## Homo sapiens FAM21A, WASH complex subunit FAM21A

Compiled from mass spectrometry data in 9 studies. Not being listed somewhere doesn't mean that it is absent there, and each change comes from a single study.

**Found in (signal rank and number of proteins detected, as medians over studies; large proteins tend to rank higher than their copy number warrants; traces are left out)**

  LM2 cells — rank 820 of 7400 (1 study)
  bone marrow mesenchymal stem cells — rank 1600 of 7100 (1 study)
  osteoblasts — rank 2000 of 7100 (1 study)
  giant cell tumor of bone cells — rank 2300 of 7000 (1 study)
  osteosarcoma cells — rank 2700 of 7100 (1 study)
  gingival fibroblasts (Homo sapiens with Human alphaherpesvirus 1) — rank 2700 of 5200 (1 study)
  HCT116 cells — rank 4600 of 6700 (1 study)

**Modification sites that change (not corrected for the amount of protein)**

  S1025 phosphorylation (E7ESD2): SCF (30 min) vs untreated — human skin-derived mast cells cultured from skin — quantified only in SCF 30 min (n=3)
  S1025 phosphorylation (E7ESD2): SCF (30 min) vs untreated — human skin-derived mast cells cultured from foreskin tissue — quantified only in SCF 30 min (n=3)
  S451 phosphorylation (F8W7U3): BYL719-resistant pools vs parental sensitive cells — human T47D breast cancer cells — 3.5-fold lower (n=3)
  S714 phosphorylation (F8W7U3): clustered ephrin-A1-Fc (20 min) vs Fc control — human PC-3 prostate cancer cells, serum-starved overnight — 3.1-fold lower (n=4)
  S965 phosphorylation (F8W7U3): cisplatin for 24 h vs untreated, V5 control cells — human OVCAR5 ovarian cancer cells — 1.6-fold higher (n=4)
  S966 phosphorylation (F8W7U3): DYRK1A(WT)-SFB overexpression vs parental — human RPE-1 retinal pigment epithelial cells — 1.3-fold higher (n=4)
  S966 phosphorylation (F8W7U3): kinase-dead DYRK1A(K188R)-SFB vs wild-type DYRK1A-SFB overexpression — human RPE-1 retinal pigment epithelial cells — 1.4-fold lower (n=4)